## Equus caballus exocyst complex component 5 (EXOC5)

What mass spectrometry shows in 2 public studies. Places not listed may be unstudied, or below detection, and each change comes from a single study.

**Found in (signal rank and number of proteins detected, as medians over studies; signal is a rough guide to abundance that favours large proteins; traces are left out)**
- deep digital flexor tendon	rank 2500 of 3900 (1 study)
- common digital extensor tendon	rank 2500 of 3800 (1 study)
- superficial digital flexor tendon	rank 2800 of 4600 (1 study)
- right atrium	rank 3000 of 4800 (1 study)
- left atrium	rank 3100 of 4500 (1 study)
- right ventricle	rank 3200 of 4600 (1 study)
- left ventricle	rank 3200 of 4500 (1 study)